Title: Proteome of mouse EpH4 mammary epithelial acini grown in soft 3D Matrigel–alginate gels (1 to 450 of 1801)

EpH4 is a spontaneously immortalised mouse mammary epithelial cell line that forms hollow, polarised acini when grown in three-dimensional basement-membrane matrix. Here the cells were grown for 10 days inside an interpenetrating gel of Matrigel and alginate that was left uncrosslinked by calcium, giving the soft condition. The gels were then dissolved and the recovered cells lysed whole. The study asks how matrix stiffness reshapes mammary epithelial metabolism, in particular aldehyde dehydrogenases that clear reactive aldehydes.

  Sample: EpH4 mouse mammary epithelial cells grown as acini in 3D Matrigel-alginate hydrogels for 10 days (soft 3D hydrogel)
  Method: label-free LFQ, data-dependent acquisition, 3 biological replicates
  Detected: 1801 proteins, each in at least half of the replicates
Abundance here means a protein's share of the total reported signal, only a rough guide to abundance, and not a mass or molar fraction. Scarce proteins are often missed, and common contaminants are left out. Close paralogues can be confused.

  H4c1 – Histone H4	71000 ppm
  H3-3a/H3c2/H3c1/… – Histone H3.3	41000 ppm
  Gapdh – Glyceraldehyde-3-phosphate dehydrogenase	22000 ppm
  Eno1 – Alpha-enolase	19000 ppm
  Ahnak – AHNAK nucleoprotein	16000 ppm
  Eef1a1 – Elongation factor 1-alpha 1	11000 ppm
  Pkm – Pyruvate kinase PKM	11000 ppm
  Ldha – L-lactate dehydrogenase A chain	11000 ppm
  Krt18 – Keratin, type I cytoskeletal 18	10000 ppm
  Aldoa – Fructose-bisphosphate aldolase A	9400 ppm
  Hspa8 – Heat shock cognate 71 kDa protein	8800 ppm
  Tpi1 – Triosephosphate isomerase	8600 ppm
  Hnrnpa2b1 – Heterogeneous nuclear ribonucleoproteins A2/B1	8300 ppm
  Lmna – Prelamin-A/C	8100 ppm
  Myh9 – Myosin-9	7900 ppm
  Atp5f1a – ATP synthase F(1) complex subunit alpha, mitochondrial	7500 ppm
  Pgk1 – Phosphoglycerate kinase 1	7100 ppm
  Ppia – Peptidyl-prolyl cis-trans isomerase A	6500 ppm
  Aldh2 – Aldehyde dehydrogenase, mitochondrial	6400 ppm
  Tkt – Transketolase	6400 ppm
  Hspa5 – Endoplasmic reticulum chaperone BiP	6400 ppm
  Hspd1 – 60 kDa heat shock protein, mitochondrial	6300 ppm
  Pgam1 – Phosphoglycerate mutase 1	6300 ppm
  Atp5f1b – ATP synthase F(1) complex catalytic subunit beta, mitochondrial	5600 ppm
  Hnrnpa3 – Heterogeneous nuclear ribonucleoprotein A3	5500 ppm
  Krt7 – Keratin, type II cytoskeletal 7	4900 ppm
  Rps27a/Uba52/Ubb/… – Ubiquitin-ribosomal protein eS31 fusion protein	4900 ppm
  Anxa2 – Annexin A2	4700 ppm
  Hnrnpu – Heterogeneous nuclear ribonucleoprotein U	4600 ppm
  Hsp90ab1 – Heat shock protein HSP 90-beta	4500 ppm
  Mdh2 – Malate dehydrogenase, mitochondrial	4500 ppm
  Hnrnpm – Heterogeneous nuclear ribonucleoprotein M	4200 ppm
  Prdx1 – Peroxiredoxin-1	4200 ppm
  Plec – Plectin	4100 ppm
  Hist1h2ap/Hist1h2ao/Hist1h2an/… – Histone H2A type 1-P	4000 ppm
  Pdia3 – Protein disulfide-isomerase A3	4000 ppm
  Hsp90b1 – Endoplasmin	3900 ppm
  H1-5 – Histone H1.5	3700 ppm
  Eef2 – Elongation factor 2	3500 ppm
  Capg – Macrophage-capping protein	3300 ppm
  Got2 – Aspartate aminotransferase, mitochondrial	3300 ppm
  Krt8 – Keratin, type II cytoskeletal 8	3300 ppm
  Hmgb1 – High mobility group protein B1	3300 ppm
  Hspa9 – Stress-70 protein, mitochondrial	3200 ppm
  Cltc – Clathrin heavy chain 1	3200 ppm
  Calr – Calreticulin	3100 ppm
  Map2 – Microtubule-associated protein 2	3100 ppm, seen in 2 of 3
  Vcp – Transitional endoplasmic reticulum ATPase	3100 ppm
  P4hb – Protein disulfide-isomerase	3100 ppm
  Myh14 – Myosin-14	2900 ppm
  Hnrnpa1 – Heterogeneous nuclear ribonucleoprotein A1	2900 ppm
  Rpl7 – Large ribosomal subunit protein uL30	2900 ppm
  Npm1 – Nucleophosmin	2800 ppm
  Anxa5 – Annexin A5	2700 ppm
  Ywhaz – 14-3-3 protein zeta/delta	2700 ppm
  H1-4 – Histone H1.4	2600 ppm
  Phb2 – Prohibitin-2	2500 ppm
  Cbr2 – Carbonyl reductase [NADPH] 2	2500 ppm
  Tgm2 – Protein-glutamine gamma-glutamyltransferase 2	2500 ppm
  Sod1 – Superoxide dismutase [Cu-Zn]	2500 ppm
  Lmnb1 – Lamin-B1	2400 ppm
  Fabp5 – Fatty acid-binding protein 5	2400 ppm
  Rpl7a – Large ribosomal subunit protein eL8	2300 ppm
  Hnrnpk – Heterogeneous nuclear ribonucleoprotein K	2200 ppm
  Ywhae – 14-3-3 protein epsilon	2200 ppm
  Sfpq – Splicing factor, proline- and glutamine-rich	2200 ppm
  Rps4x – Small ribosomal subunit protein eS4	2200 ppm
  Rpl4 – Large ribosomal subunit protein uL4	2200 ppm
  H1-2 – Histone H1.2	2100 ppm
  Rps18 – Small ribosomal subunit protein uS13	2100 ppm
  Rpl3 – Large ribosomal subunit protein uL3	2000 ppm
  Pc – Pyruvate carboxylase, mitochondrial	2000 ppm
  H2az2/H2az1 – Histone H2A.V	2000 ppm
  Rpl13 – Large ribosomal subunit protein eL13	2000 ppm
  Ncl – Nucleolin	2000 ppm
  Phb1 – Prohibitin 1	2000 ppm
  Aco2 – Aconitate hydratase, mitochondrial	2000 ppm
  Slc25a3 – Solute carrier family 25 member 3	1900 ppm
  Rps3 – Small ribosomal subunit protein uS3	1900 ppm
  Rps9 – Small ribosomal subunit protein uS4	1900 ppm
  Gmds – GDP-mannose 4,6 dehydratase	1900 ppm
  Rpl10/Rpl10l – Large ribosomal subunit protein uL16	1900 ppm
  Ptma – Prothymosin alpha	1900 ppm
  H2ac20/Hist2h2aa1 – Histone H2A type 2-C	1900 ppm
  Rpl26 – Large ribosomal subunit protein uL24	1800 ppm
  Pgd – 6-phosphogluconate dehydrogenase, decarboxylating	1800 ppm
  Ganab – Neutral alpha-glucosidase AB	1800 ppm
  Gstm1 – Glutathione S-transferase Mu 1	1800 ppm
  Park7 – Parkinson disease protein 7 homolog	1800 ppm
  Thbs1 – Thrombospondin-1	1800 ppm
  Rps3a – Small ribosomal subunit protein eS1	1700 ppm
  Idh2 – Isocitrate dehydrogenase [NADP], mitochondrial	1700 ppm
  Serpinh1 – Serpin H1	1700 ppm
  Hnrnpl – Heterogeneous nuclear ribonucleoprotein L	1700 ppm
  Rpl15 – Large ribosomal subunit protein eL15	1700 ppm
  Vdac3 – Non-selective voltage-gated ion channel VDAC3	1600 ppm
  Anxa1 – Annexin A1	1600 ppm
  Htra1 – Serine protease HTRA1	1600 ppm
  Hspe1 – 10 kDa heat shock protein, mitochondrial	1600 ppm
  Dhx9 – ATP-dependent RNA helicase A	1600 ppm
  Prdx4 – Peroxiredoxin-4	1600 ppm
  Sdha – Succinate dehydrogenase [ubiquinone] flavoprotein subunit, mitochondrial	1600 ppm
  Rpl8 – Large ribosomal subunit protein uL2	1500 ppm
  Lgals1 – Galectin-1	1500 ppm
  Vdac2 – Non-selective voltage-gated ion channel VDAC2	1500 ppm
  Cox5a – Cytochrome c oxidase subunit 5A, mitochondrial	1500 ppm
  Prdx5 – Peroxiredoxin-5, mitochondrial	1500 ppm
  Pebp1 – Phosphatidylethanolamine-binding protein 1	1500 ppm
  Hspa4 – Heat shock 70 kDa protein 4	1500 ppm
  Hsp90aa1 – Heat shock protein HSP 90-alpha	1500 ppm
  Rpl18 – Large ribosomal subunit protein eL18	1500 ppm
  Rps6 – Small ribosomal subunit protein eS6	1400 ppm
  Nono – Non-POU domain-containing octamer-binding protein	1400 ppm
  Aldh3a1 – Aldehyde dehydrogenase, dimeric NADP-preferring	1400 ppm
  Rps2 – Small ribosomal subunit protein uS5	1400 ppm
  Slc25a5 – ADP/ATP translocase 2	1400 ppm
  Cyb5r3 – NADH-cytochrome b5 reductase 3	1400 ppm
  Acadl – Long-chain specific acyl-CoA dehydrogenase, mitochondrial	1400 ppm
  Ahcy – Adenosylhomocysteinase	1400 ppm
  Lgals3 – Galectin-3	1400 ppm
  Pfn1 – Profilin-1	1400 ppm
  Ywhab – 14-3-3 protein beta/alpha	1400 ppm
  Atp5po – ATP synthase peripheral stalk subunit OSCP, mitochondrial	1300 ppm
  Ctsd – Cathepsin D	1300 ppm
  Hspg2 – Basement membrane-specific heparan sulfate proteoglycan core protein	1300 ppm
  Eef1g – Elongation factor 1-gamma	1300 ppm
  Pdia4 – Protein disulfide-isomerase A4	1300 ppm
  Ezr – Ezrin	1300 ppm
  Numa1 – Nuclear mitotic apparatus protein 1	1300 ppm
  Nnt – NAD(P) transhydrogenase, mitochondrial	1300 ppm
  Rpl14 – Large ribosomal subunit protein eL14	1300 ppm
  Cap1 – Adenylyl cyclase-associated protein 1	1300 ppm
  Phgdh – D-3-phosphoglycerate dehydrogenase	1200 ppm
  H1-0 – Histone H1.0	1200 ppm
  Rps16 – Small ribosomal subunit protein uS9	1200 ppm
  Acox2 – Peroxisomal acyl-coenzyme A oxidase 2	1200 ppm
  Mdh1 – Malate dehydrogenase, cytoplasmic	1200 ppm
  Rps11 – Small ribosomal subunit protein uS17	1200 ppm
  Vars1 – Valine--tRNA ligase	1200 ppm
  Rpl19 – Large ribosomal subunit protein eL19	1200 ppm
  Acta1/Actc1/Actg2/… – Actin, alpha skeletal muscle	1200 ppm
  Rpl6 – Large ribosomal subunit protein eL6	1200 ppm
  Rpl29 – Large ribosomal subunit protein eL29	1200 ppm
  Ephx1 – Epoxide hydrolase 1	1200 ppm
  Pdia6 – Protein disulfide-isomerase A6	1200 ppm
  Rps23 – Small ribosomal subunit protein uS12	1200 ppm
  Rpl32 – Large ribosomal subunit protein eL32	1100 ppm
  Serbp1 – SERPINE1 mRNA-binding protein 1	1100 ppm
  Rplp0 – Large ribosomal subunit protein uL10	1100 ppm
  Gsn – Gelsolin	1100 ppm
  Gpi – Glucose-6-phosphate isomerase	1100 ppm
  Taldo1 – Transaldolase	1100 ppm
  Idh3a – Isocitrate dehydrogenase [NAD] subunit alpha, mitochondrial	1100 ppm
  Mybbp1a – Myb-binding protein 1A	1100 ppm
  Cs – Citrate synthase, mitochondrial	1100 ppm
  Rpl23a – Large ribosomal subunit protein uL23	1100 ppm
  Myo18a – Unconventional myosin-XVIIIa	1100 ppm
  Rps5 – Small ribosomal subunit protein uS7	1100 ppm
  Hadha – Trifunctional enzyme subunit alpha, mitochondrial	1100 ppm
  Akr1b1 – Aldo-keto reductase family 1 member B1	1100 ppm
  Actn4 – Alpha-actinin-4	1100 ppm
  Gstp1/Gstp2 – Glutathione S-transferase P 1	1100 ppm
  Eif4a1 – Eukaryotic initiation factor 4A-I	1100 ppm
  Sptan1 – Spectrin alpha chain, non-erythrocytic 1	1100 ppm
  Hnrnpc – Heterogeneous nuclear ribonucleoproteins C1/C2	1100 ppm
  Khsrp – Far upstream element-binding protein 2	1000 ppm
  Rack1 – Small ribosomal subunit protein RACK1	1000 ppm
  Rpl10a – Large ribosomal subunit protein uL1	1000 ppm
  Hnrnpf – Heterogeneous nuclear ribonucleoprotein F	1000 ppm
  Rpl28 – Large ribosomal subunit protein eL28	1000 ppm
  Gys1 – Glycogen [starch] synthase, muscle	1000 ppm
  Tufm – Elongation factor Tu, mitochondrial	1000 ppm
  Tardbp – TAR DNA-binding protein 43	1000 ppm
  Rpl5 – Large ribosomal subunit protein uL18	1000 ppm
  Rpl18a – Large ribosomal subunit protein eL20	1000 ppm
  Atp5pb – ATP synthase peripheral stalk subunit b, mitochondrial	1000 ppm
  Rpsa – Small ribosomal subunit protein uS2	1000 ppm
  Atp5f1c – ATP synthase F(1) complex subunit gamma, mitochondrial	990 ppm
  Cct3 – T-complex protein 1 subunit gamma	990 ppm
  Oxct1 – Succinyl-CoA:3-ketoacid coenzyme A transferase 1, mitochondrial	980 ppm
  Atp1a1 – Sodium/potassium-transporting ATPase subunit alpha-1	970 ppm
  Vapa – Vesicle-associated membrane protein-associated protein A	970 ppm
  Rpl31 – Large ribosomal subunit protein eL31	970 ppm
  Rpl27 – Large ribosomal subunit protein eL27	960 ppm
  Rtn4 – Reticulon-4	960 ppm
  Immt – MICOS complex subunit Mic60	960 ppm
  Uqcrc2 – Cytochrome b-c1 complex subunit 2, mitochondrial	950 ppm
  Rps8 – Small ribosomal subunit protein eS8	940 ppm
  Cct8 – T-complex protein 1 subunit theta	940 ppm
  Cct2 – T-complex protein 1 subunit beta	920 ppm
  Nup85 – Nuclear pore complex protein Nup85	910 ppm, seen in 2 of 3
  Pitrm1 – Presequence protease, mitochondrial	910 ppm
  Hsd17b10 – 3-hydroxyacyl-CoA dehydrogenase type-2	910 ppm
  Cfl1 – Cofilin-1	910 ppm
  Ptbp1 – Polypyrimidine tract-binding protein 1	910 ppm
  Ran – GTP-binding nuclear protein Ran	900 ppm
  Myof – Myoferlin	900 ppm
  Rps19 – Small ribosomal subunit protein eS19	900 ppm
  Ppib – Peptidyl-prolyl cis-trans isomerase B	890 ppm
  Shmt2 – Serine hydroxymethyltransferase, mitochondrial	890 ppm
  Anxa4 – Annexin A4	880 ppm
  Rpn1 – Dolichyl-diphosphooligosaccharide--protein glycosyltransferase subunit 1	870 ppm
  Cox6c – Cytochrome c oxidase subunit 6C	870 ppm
  Eci1 – Enoyl-CoA delta isomerase 1, mitochondrial	860 ppm
  Col4a2 – Collagen alpha-2(IV) chain	860 ppm
  Lama5 – Laminin subunit alpha-5	850 ppm
  Rpl11 – Large ribosomal subunit protein uL5	840 ppm
  Kpnb1 – Importin subunit beta-1	840 ppm
  Vdac1 – Non-selective voltage-gated ion channel VDAC1	840 ppm
  Atp5pd – ATP synthase peripheral stalk subunit d, mitochondrial	840 ppm
  Rpl21 – Large ribosomal subunit protein eL21	840 ppm
  Slc25a4 – ADP/ATP translocase 1	840 ppm
  Arhgdia – Rho GDP-dissociation inhibitor 1	840 ppm
  Sfn – 14-3-3 protein sigma	830 ppm
  Cox4i1 – Cytochrome c oxidase subunit 4 isoform 1, mitochondrial	830 ppm
  Gm2a – Ganglioside GM2 activator	820 ppm
  Lrpprc – Leucine-rich PPR motif-containing protein, mitochondrial	820 ppm
  Rps7 – Small ribosomal subunit protein eS7	800 ppm
  Rpl12 – Large ribosomal subunit protein uL11	800 ppm
  Hadh – Hydroxyacyl-coenzyme A dehydrogenase, mitochondrial	800 ppm
  Sod2 – Superoxide dismutase [Mn], mitochondrial	800 ppm
  Hp1bp3 – Heterochromatin protein 1-binding protein 3	780 ppm
  Rab7a – Ras-related protein Rab-7a	780 ppm
  Uba1 – Ubiquitin-like modifier-activating enzyme 1	780 ppm
  Cct6a – T-complex protein 1 subunit zeta	770 ppm
  Stip1 – Stress-induced-phosphoprotein 1	770 ppm
  Etfa – Electron transfer flavoprotein subunit alpha, mitochondrial	770 ppm
  Rrbp1 – Ribosome-binding protein 1	760 ppm
  Acadm – Medium-chain specific acyl-CoA dehydrogenase, mitochondrial	760 ppm
  Rpl13a – Large ribosomal subunit protein uL13	760 ppm
  Nop56 – Nucleolar protein 56	750 ppm
  Fam162a – Protein FAM162A	750 ppm
  Cct4 – T-complex protein 1 subunit delta	750 ppm
  Canx – Calnexin	750 ppm
  Srsf3 – Serine/arginine-rich splicing factor 3	750 ppm
  Acat1 – Acetyl-CoA acetyltransferase, mitochondrial	750 ppm
  Prkcsh – Glucosidase 2 subunit beta	740 ppm
  Rpl35 – Large ribosomal subunit protein uL29	730 ppm
  Fbl – rRNA 2'-O-methyltransferase fibrillarin	730 ppm
  Hadhb – Trifunctional enzyme subunit beta, mitochondrial	730 ppm
  Pcbp1 – Poly(rC)-binding protein 1	720 ppm
  Trim28 – Transcription intermediary factor 1-beta	710 ppm
  Acaa2 – 3-ketoacyl-CoA thiolase, mitochondrial	710 ppm
  Mtarc2 – Mitochondrial amidoxime reducing component 2	700 ppm
  Fth1 – Ferritin heavy chain	690 ppm
  Macroh2a1 – Core histone macro-H2A.1	690 ppm
  Elavl1 – ELAV-like protein 1	690 ppm
  Atp2a2 – Sarcoplasmic/endoplasmic reticulum calcium ATPase 2	690 ppm
  Dync1h1 – Cytoplasmic dynein 1 heavy chain 1	690 ppm
  Msn – Moesin	690 ppm
  Atic – Bifunctional purine biosynthesis protein ATIC	690 ppm
  Mtco2 – Cytochrome c oxidase subunit 2	690 ppm
  Hmgb2 – High mobility group protein B2	680 ppm
  Atp9a – Probable phospholipid-transporting ATPase IIA	680 ppm
  Hspa1a/Hspa1b – Heat shock 70 kDa protein 1A	670 ppm
  Atl3 – Atlastin-3	650 ppm
  Matr3 – Matrin-3	650 ppm
  Hnrnpab – Heterogeneous nuclear ribonucleoprotein A/B	640 ppm
  Por – NADPH--cytochrome P450 reductase	640 ppm
  Prdx3 – Thioredoxin-dependent peroxide reductase, mitochondrial	640 ppm
  Rpl23 – Large ribosomal subunit protein uL14	640 ppm
  H1-3 – Histone H1.3	640 ppm
  Suclg1 – Succinate--CoA ligase [ADP/GDP-forming] subunit alpha, mitochondrial	630 ppm
  Echs1 – Enoyl-CoA hydratase, mitochondrial	630 ppm
  Rps14 – Small ribosomal subunit protein uS11	630 ppm
  Lonp1 – Lon protease homolog, mitochondrial	630 ppm
  Tubb4b/Tubb4a – Tubulin beta-4B chain	620 ppm
  Prdx2 – Peroxiredoxin-2	620 ppm
  Tcp1 – T-complex protein 1 subunit alpha	620 ppm
  Fscn1 – Fascin	610 ppm
  Rps13 – Small ribosomal subunit protein uS15	610 ppm
  Rab11b/Rab11a – Ras-related protein Rab-11B	610 ppm
  Maoa – Amine oxidase [flavin-containing] A	610 ppm
  Tmed10 – Transmembrane emp24 domain-containing protein 10	610 ppm
  Rps20 – Small ribosomal subunit protein uS10	600 ppm
  Prdx6 – Peroxiredoxin-6	600 ppm
  Sdhb – Succinate dehydrogenase [ubiquinone] iron-sulfur subunit, mitochondrial	600 ppm
  Pfkl – ATP-dependent 6-phosphofructokinase, liver type	600 ppm
  Tpr – Nucleoprotein TPR	590 ppm
  Sptbn1 – Spectrin beta chain, non-erythrocytic 1	590 ppm
  Glud1 – Glutamate dehydrogenase 1, mitochondrial	590 ppm
  Ywhag – 14-3-3 protein gamma	590 ppm
  Eif4a3 – Eukaryotic initiation factor 4A-III	590 ppm
  Sfxn3 – Sideroflexin-3	590 ppm
  Fasn – Fatty acid synthase	590 ppm
  Eprs1 – Bifunctional glutamate/proline--tRNA ligase	590 ppm
  Srsf7 – Serine/arginine-rich splicing factor 7	590 ppm
  Aldh4a1 – Delta-1-pyrroline-5-carboxylate dehydrogenase, mitochondrial	580 ppm
  Tmpo – Lamina-associated polypeptide 2, isoforms beta/delta/epsilon/gamma	580 ppm
  Cct5 – T-complex protein 1 subunit epsilon	580 ppm
  Atp6v1a – V-type proton ATPase catalytic subunit A	580 ppm
  Txn – Thioredoxin	580 ppm
  Mif – Macrophage migration inhibitory factor	580 ppm
  Cp – Ceruloplasmin	580 ppm
  Eif5a/Eif5a2 – Eukaryotic translation initiation factor 5A-1	570 ppm
  Suclg2 – Succinate--CoA ligase [GDP-forming] subunit beta, mitochondrial	570 ppm
  Tagln2 – Transgelin-2	570 ppm
  Ndufs1 – NADH-ubiquinone oxidoreductase 75 kDa subunit, mitochondrial	570 ppm
  Ywhaq – 14-3-3 protein theta	560 ppm
  Anxa3 – Annexin A3	550 ppm
  Nop58 – Nucleolar protein 58	550 ppm
  Rps25 – Small ribosomal subunit protein eS25	550 ppm
  Mthfd1l – Monofunctional C1-tetrahydrofolate synthase, mitochondrial	550 ppm
  Lamp1 – Lysosome-associated membrane glycoprotein 1	540 ppm
  Rpl35a – Large ribosomal subunit protein eL33	530 ppm
  Tln1 – Talin-1	530 ppm
  Dld – Dihydrolipoyl dehydrogenase, mitochondrial	520 ppm
  Cryz – Quinone oxidoreductase	520 ppm
  Arf1/Arf3/Arf2 – ADP-ribosylation factor 1	520 ppm
  Rps15a – Small ribosomal subunit protein uS8	520 ppm
  Ppp2r1a – Serine/threonine-protein phosphatase 2A 65 kDa regulatory subunit A alpha isoform	520 ppm
  Etfb – Electron transfer flavoprotein subunit beta	520 ppm
  Bcap31 – B-cell receptor-associated protein 31	510 ppm
  Sf3b3 – Splicing factor 3B subunit 3	510 ppm
  Slc25a13 – Electrogenic aspartate/glutamate antiporter SLC25A13, mitochondrial	510 ppm
  Psma1 – Proteasome subunit alpha type-1	510 ppm
  Cyb5a – Cytochrome b5	510 ppm
  Aifm1 – Apoptosis-inducing factor 1, mitochondrial	510 ppm
  Cct7 – T-complex protein 1 subunit eta	510 ppm
  Myl12b/Myl9 – Myosin regulatory light chain 12B	510 ppm
  Pls3 – Plastin-3	500 ppm
  Prpf8 – Pre-mRNA-processing-splicing factor 8	500 ppm
  Slc25a11 – Mitochondrial 2-oxoglutarate/malate carrier protein	500 ppm
  Raly – RNA-binding protein Raly	500 ppm
  Ddx5 – Probable ATP-dependent RNA helicase DDX5	490 ppm
  Acadvl – Very long-chain specific acyl-CoA dehydrogenase, mitochondrial	490 ppm
  Fn1 – Fibronectin	490 ppm
  Rcc2 – Protein RCC2	490 ppm
  Myl6 – Myosin light polypeptide 6	490 ppm
  Cbx3 – Chromobox protein homolog 3	480 ppm
  Eif3a – Eukaryotic translation initiation factor 3 subunit A	480 ppm
  Rpl30 – Large ribosomal subunit protein eL30	480 ppm
  Snrpd2 – Small nuclear ribonucleoprotein Sm D2	470 ppm
  Iqgap1 – Ras GTPase-activating-like protein IQGAP1	470 ppm
  Uqcrc1 – Cytochrome b-c1 complex subunit 1, mitochondrial	470 ppm
  Rbm14 – RNA-binding protein 14	470 ppm
  Snrnp200 – U5 small nuclear ribonucleoprotein 200 kDa helicase	470 ppm
  Tinagl1 – Tubulointerstitial nephritis antigen-like	470 ppm
  Agrn – Agrin	470 ppm
  Rpl17 – Large ribosomal subunit protein uL22	470 ppm
  Snrpd1 – Small nuclear ribonucleoprotein Sm D1	460 ppm
  Nme2 – Nucleoside diphosphate kinase B	460 ppm
  Acsf2 – Medium-chain acyl-CoA ligase ACSF2, mitochondrial	460 ppm
  Vapb – Vesicle-associated membrane protein-associated protein B	450 ppm
  Usp5 – Ubiquitin carboxyl-terminal hydrolase 5	450 ppm
  Alyref – THO complex subunit 4	450 ppm
  Cstb – Cystatin-B	450 ppm
  St13 – Hsc70-interacting protein	450 ppm
  Fh – Fumarate hydratase, mitochondrial	440 ppm
  Srsf1 – Serine/arginine-rich splicing factor 1	440 ppm
  Eif2s3x/Eif2s3y – Eukaryotic translation initiation factor 2 subunit 3, X-linked	440 ppm
  Pdha1 – Pyruvate dehydrogenase E1 component subunit alpha, somatic form, mitochondrial	440 ppm
  Srrm2 – Serine/arginine repetitive matrix protein 2	420 ppm
  Ctsz – Cathepsin Z	420 ppm
  Ogdh – 2-oxoglutarate dehydrogenase complex component E1	420 ppm
  Ctsb – Cathepsin B	420 ppm
  Rps26 – Small ribosomal subunit protein eS26	420 ppm
  Psmd2 – 26S proteasome non-ATPase regulatory subunit 2	420 ppm
  Sf3b2 – Splicing factor 3B subunit 2	410 ppm
  Tubb5 – Tubulin beta-5 chain	410 ppm
  Snrpd3 – Small nuclear ribonucleoprotein Sm D3	410 ppm
  Rps17 – Small ribosomal subunit protein eS17	410 ppm
  Pabpc1 – Polyadenylate-binding protein 1	410 ppm
  G6pdx – Glucose-6-phosphate 1-dehydrogenase X	400 ppm
  Prpf19 – Pre-mRNA-processing factor 19	400 ppm
  Rpl27a – Large ribosomal subunit protein uL15	400 ppm
  Gpd2 – Glycerol-3-phosphate dehydrogenase, mitochondrial	400 ppm
  Atp5f1e – ATP synthase F(1) complex subunit epsilon, mitochondrial	400 ppm
  Hyou1 – Hypoxia up-regulated protein 1	400 ppm
  Rhoa/Rhoc – Transforming protein RhoA	400 ppm
  Hk1 – Hexokinase-1	400 ppm
  Tmed9 – Transmembrane emp24 domain-containing protein 9	390 ppm
  Ddb1 – DNA damage-binding protein 1	390 ppm
  Pcyox1 – Prenylcysteine oxidase 1	390 ppm
  Eftud2 – 116 kDa U5 small nuclear ribonucleoprotein component	390 ppm
  Rpl34 – Large ribosomal subunit protein eL34	380 ppm
  Slc25a35 – Solute carrier family 25 member 35	380 ppm
  Glg1 – Golgi apparatus protein 1	380 ppm
  Ssb – Lupus La protein homolog	380 ppm
  Srp72 – Signal recognition particle subunit SRP72	380 ppm
  Set – Protein SET	380 ppm
  Itga6 – Integrin alpha-6	380 ppm
  Rac1/Rac3 – Ras-related C3 botulinum toxin substrate 1	370 ppm
  Serpinb6 – Serpin B6	370 ppm
  Npepps – Puromycin-sensitive aminopeptidase	370 ppm
  Rpl22l1 – Ribosomal protein eL22-like 1	370 ppm
  Copa – Coatomer subunit alpha	370 ppm
  Cttn – Src substrate cortactin	370 ppm
  Rpn2 – Dolichyl-diphosphooligosaccharide--protein glycosyltransferase subunit 2	370 ppm
  Cpt2 – Carnitine O-palmitoyltransferase 2, mitochondrial	370 ppm
  Acads – Short-chain specific acyl-CoA dehydrogenase, mitochondrial	370 ppm
  Rtn3 – Reticulon-3	360 ppm
  Tecr – Very-long-chain enoyl-CoA reductase	360 ppm
  Tmem43 – Transmembrane protein 43	360 ppm
  Hdgf – Hepatoma-derived growth factor	360 ppm
  Reep5 – Receptor expression-enhancing protein	360 ppm
  Cald1 – Caldesmon 1	360 ppm
  Rnh1 – Ribonuclease inhibitor	350 ppm
  Sfxn1 – Sideroflexin-1	350 ppm
  Pycr2 – Pyrroline-5-carboxylate reductase 2	350 ppm
  Tpp1 – Tripeptidyl-peptidase 1	350 ppm
  Srsf6 – Serine/arginine-rich splicing factor 6	350 ppm
  Tspo – Translocator protein	350 ppm
  Akr1a1 – Aldo-keto reductase family 1 member A1	350 ppm
  Wdr1 – WD repeat-containing protein 1	340 ppm
  Sec22b – Vesicle-trafficking protein SEC22b	340 ppm
  Pgm1 – Phosphoglucomutase-1	340 ppm
  Hnrnpul2 – Heterogeneous nuclear ribonucleoprotein U-like protein 2	340 ppm
  Ddost – Dolichyl-diphosphooligosaccharide--protein glycosyltransferase 48 kDa subunit	340 ppm
  Cdc42 – Cell division control protein 42 homolog	340 ppm
  Snd1 – Staphylococcal nuclease domain-containing protein 1	340 ppm
  Hnrnph1 – Heterogeneous nuclear ribonucleoprotein H	340 ppm
  Ndufa9 – NADH dehydrogenase [ubiquinone] 1 alpha subcomplex subunit 9, mitochondrial	340 ppm
  Ddx17 – Probable ATP-dependent RNA helicase DDX17	330 ppm
  Slc3a2 – Amino acid transporter heavy chain SLC3A2	330 ppm
  Hint1 – Adenosine 5'-monophosphoramidase HINT1	330 ppm
  Dhx15 – ATP-dependent RNA helicase DHX15	330 ppm
  H1-1 – Histone H1.1	330 ppm
  Actn1 – Alpha-actinin-1	330 ppm
  Idh3b – Isocitrate dehydrogenase	330 ppm
  Sec61a1/Sec61a2 – Protein transport protein Sec61 subunit alpha isoform 1	330 ppm
  Acot9/Acot10 – Acyl-coenzyme A thioesterase 9, mitochondrial	330 ppm
  Glod4 – Glyoxalase domain-containing protein 4	330 ppm
  Hsd17b4 – Peroxisomal multifunctional enzyme type 2	330 ppm
  Impa1 – Inositol monophosphatase 1	330 ppm
  Rps21 – Small ribosomal subunit protein eS21	320 ppm
  Ctnna1 – Catenin alpha-1	320 ppm
  Parp1 – Poly [ADP-ribose] polymerase 1	320 ppm
  Psma7/Psma8 – Proteasome subunit alpha type-7	320 ppm
  Rab14 – Ras-related protein Rab-14	320 ppm
  Uggt1 – UDP-glucose:glycoprotein glucosyltransferase 1	320 ppm
  Kif5b – Kinesin-1 heavy chain	320 ppm
  Psma3 – Proteasome subunit alpha type-3	320 ppm
  Psmc2 – 26S proteasome regulatory subunit 7	310 ppm
  Rpl9 – Large ribosomal subunit protein uL6	310 ppm
  Myo1c – Unconventional myosin-Ic	310 ppm
  Lbr – Delta(14)-sterol reductase LBR	310 ppm
  Slc25a24 – Mitochondrial adenyl nucleotide antiporter SLC25A24	310 ppm
  Rab1b – Ras-related protein Rab-1B	310 ppm
  Acad9 – Complex I assembly factor ACAD9, mitochondrial	310 ppm
  Aldh18a1 – Delta-1-pyrroline-5-carboxylate synthase	310 ppm
  Thrap3 – Thyroid hormone receptor-associated protein 3	310 ppm
  Snrnp70 – U1 small nuclear ribonucleoprotein 70 kDa	300 ppm
  Clic1 – Chloride intracellular channel protein 1	300 ppm
  Atp5f1d – ATP synthase F(1) complex subunit delta, mitochondrial	300 ppm
  Sf3a1 – Splicing factor 3A subunit 1	300 ppm
  Pdcd6ip – Programmed cell death 6-interacting protein	300 ppm
  Chd4 – Chromodomain-helicase-DNA-binding protein 4	300 ppm
  Pdhb – Pyruvate dehydrogenase E1 component subunit beta, mitochondrial	300 ppm
  Ddx39b – Spliceosome RNA helicase Ddx39b	300 ppm

Glycolytic enzymes are prominent near the top (Gapdh, Eno1, Pkm, Ldha, Aldoa, Tpi1, Pgk1, Pgam1), alongside the simple-epithelial keratins Krt18, Krt8 and Krt7. Mitochondrial aldehyde dehydrogenase Aldh2 also ranks high. Matrigel is itself a mouse basement-membrane extract, so matrix proteins carried over from the gel cannot be told apart from those made by the cells.